== OPG080 (Ribonucleoside-diphosphate reductase large subunit) in Vaccinia virus ==

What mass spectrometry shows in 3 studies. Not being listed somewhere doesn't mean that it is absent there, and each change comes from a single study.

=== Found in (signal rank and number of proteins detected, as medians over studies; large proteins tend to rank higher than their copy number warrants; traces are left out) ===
- THP-1 macrophages (Homo sapiens with Vaccinia virus) — #330 of 7200 (1 study)
- HFFF-TERT fibroblasts (Homo sapiens with Vaccinia virus) — #950 of 6500 (2 studies, 780 to 1100)

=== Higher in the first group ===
- human HFFF-TERT fibroblasts; vaccinia virus 4 h vs 18 h mock: 6-fold (n=3)
- human HFFF-TERT fibroblasts; vaccinia virus 6 h vs 18 h mock: 12-fold (n=3)
- human HFFF-TERT fibroblasts; vaccinia virus 8 h vs 18 h mock: 14-fold (n=3)
- human HFFF-TERT fibroblasts; vaccinia virus 12 h vs 18 h mock: 16-fold (n=3); this study has 3 more such comparisons
- human HFFF-TERT telomerase-immortalised foreskin fibroblasts; MVA infection (2 h) vs mock-infected: 11-fold (n=2)
- human HFFF-TERT telomerase-immortalised foreskin fibroblasts; MVA infection (4 h) vs mock-infected: 14-fold (n=2)
- human HFFF-TERT telomerase-immortalised foreskin fibroblasts; MVA infection (8 h) vs mock-infected: 14-fold (n=2)
- human HFFF-TERT telomerase-immortalised foreskin fibroblasts; MVA infection (12 h) vs mock-infected: 15-fold (n=2); this study has 2 more such comparisons
- human PANC-1 pancreatic carcinoma cells; vvDD-IL15 vaccinia virus infection vs mock: 3.8-fold (n=4)
- human PANC-1 pancreatic carcinoma cells; vvDD-IL2 vaccinia virus infection vs mock: 3.3-fold (n=4)
- PMA-differentiated human THP-1 macrophages; MVA infection (4 h) vs mock-infected (4 h): 170-fold (n=2)
- PMA-differentiated human THP-1 macrophages; MVA infection (12 h) vs mock-infected (12 h): 300-fold (n=2)
- PMA-differentiated human THP-1 macrophages; MVA infection with cytosine arabinoside (12 h) vs mock-infected (12 h): 280-fold (n=2)